# trans-Aconitic acid

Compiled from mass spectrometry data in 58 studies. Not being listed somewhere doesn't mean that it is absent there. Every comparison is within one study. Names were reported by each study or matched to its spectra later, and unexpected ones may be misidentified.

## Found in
* blood plasma (Homo sapiens) [7 studies]
* urine (Homo sapiens) [4 studies]
* liver (Mus musculus) [4 studies]
* blood serum (Homo sapiens) [3 studies]
* blood plasma (Mus musculus) [3 studies]
* blood serum (Mus musculus) [3 studies]
* blood (Homo sapiens) [2 studies]
* heart (Mus musculus) [2 studies]
* eggs (Aedes albopictus) [1 study]
* L1 larva (Caenorhabditis elegans) [1 study]
* cultured cells (Candida albicans) [1 study]
* milk (Capra hircus) [1 study]
* larva (Danio rerio) [1 study]
* brain (Danio rerio) [1 study]
* eye (Danio rerio) [1 study]
* fin (Danio rerio) [1 study]
* heart (Danio rerio) [1 study]
* intestine (Danio rerio) [1 study]
* liver (Danio rerio) [1 study]
* muscle (Danio rerio) [1 study]
* blood serum (Danio rerio) [1 study]
* larva (Drosophila melanogaster) [1 study]
* fruit (Eriobotrya japonica) [1 study]
* keratinocytes (Homo sapiens) [1 study]
* melanoma cells (Homo sapiens) [1 study]
* pancreatic cyst fluid (Homo sapiens) [1 study]
* muscle (Homo sapiens) [1 study]
* HOG cells (Homo sapiens) [1 study]
* monocyte-derived macrophages (Homo sapiens) [1 study]
* monocyte-derived macrophages (Homo sapiens with Leishmania donovani) [1 study]
* feces (Homo sapiens) [1 study]
* neutrophils (Homo sapiens) [1 study]
* glioma stem cells (Homo sapiens) [1 study]
* embryo (Hordeum vulgare) [1 study]
* feces (Mus musculus) [1 study]
* feces (Mus musculus with Bacteroides acidifaciens) [1 study]
* feces (Mus musculus with Clostridia) [1 study]
* NIH-3T3 cells (Mus musculus) [1 study]
* glioblastoma neurospheres (Mus musculus) [1 study]
* cerebrospinal fluid (Mus musculus) [1 study]
* lung (Mus musculus) [1 study]
* cecal contents (Mus musculus) [1 study]
* spleen (Mus musculus) [1 study]
* urine (Mus musculus) [1 study]
* lung tumor-derived cell lines (Mus musculus) [1 study]
* amniotic fluid (Rattus norvegicus) [1 study]
* lung (Rattus norvegicus) [1 study]
* adult female worms (Schistosoma mansoni) [1 study]
* blood plasma (Tamiasciurus hudsonicus) [1 study]
* leaf (Zea mays) [1 study]
* endosperm (Zea mays) [1 study]
* shoot (Zea mays) [1 study]
* small intestine contents (microbial community with Mus musculus) [1 study]

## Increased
* blood plasma of C57BL/6 mice; high-fat diet vs normal diet: 2.2-fold (n=5)
* neurosphere cultures of primary glioblastoma cells from mice; mutant IDH1 (NPAI) vs NPA: 2.2-fold (n=4)
* whole 7-day-old zebrafish larvae; ndufs2-/- vs wild type: 3.7-fold (n=3)
* shoots of Arabidopsis thaliana accession Col-0; nitrogen deficiency vs nitrogen sufficient, both well watered: 2-fold (n=6)
* shoots of Arabidopsis thaliana accession Bur-0; nitrogen deficiency vs nitrogen sufficient, both well watered: 1.5-fold (n=7)

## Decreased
* feces of germ-free C57BL/6 mice; Clostridia consortium colonization vs germ-free: 4.5-fold (n=4)
* feces of germ-free C57BL/6 mice; Escherichia coli colonization vs germ-free: 16-fold (n=3)
* heart of symptomatic mice; CHCHD10 S59L/+ knock-in vs wild type: 1.8-fold (n=12)
* human HOG oligodendroglioma cells expressing empty vector; BAY 2402234 vs DMSO, in empty-vector cells: 4.7-fold (n=8)
* human HOG oligodendroglioma cells expressing IDH1 R132H; BAY 2402234 vs DMSO, in IDH1 R132H cells: 2.5-fold (n=8)
* whole wandering third-instar larvae of Drosophila melanogaster carrying daGAL4 driver only; low-nutrient diet vs standard diet, in control larvae: 1.9-fold (n=5)
* shoots of Arabidopsis thaliana accession Col-0; mild drought vs well watered, both nitrogen sufficient: 1.7-fold (n=7)
* shoots of Arabidopsis thaliana accession Bur-0; mild drought vs well watered, both nitrogen sufficient: 2.4-fold (n=7)